# Tifab TRAF-interacting protein with FHA domain-containing protein B, Mus musculus [Q8JZM6]

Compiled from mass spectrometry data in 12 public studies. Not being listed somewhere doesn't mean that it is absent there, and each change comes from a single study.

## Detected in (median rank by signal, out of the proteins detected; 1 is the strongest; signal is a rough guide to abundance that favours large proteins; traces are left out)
microglia — #3000 of 6100 (6 studies, 2100 to 3800)
splenic red pulp macrophages — #3600 of 6400 (1 study)
AML cells — #3800 of 5600 (1 study)
peritoneal macrophages — #4300 of 6800 (1 study)
cultured microglia — #4500 of 7000 (1 study)
bone marrow inflammatory monocytes — #4600 of 6700 (1 study)

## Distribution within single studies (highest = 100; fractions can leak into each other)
microglia 100, cultured microglia 18, BV-2 cells 3

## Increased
GATA-2 -77 enhancer mutant vs wild type [FACS-sorted blood progenitor cells from mice]: 6.2-fold (n=3)

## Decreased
Compound 27 Elovl1 inhibitor (5 days) vs vehicle [cytoplasmic fraction of bone marrow cells from INR leukemic mice co-cultured with bone marrow endothelial cells]: 1.6-fold (n=3)

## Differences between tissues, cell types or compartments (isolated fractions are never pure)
pDC vs cDC1 [Mus musculus]: 1.9-fold lower (n=4)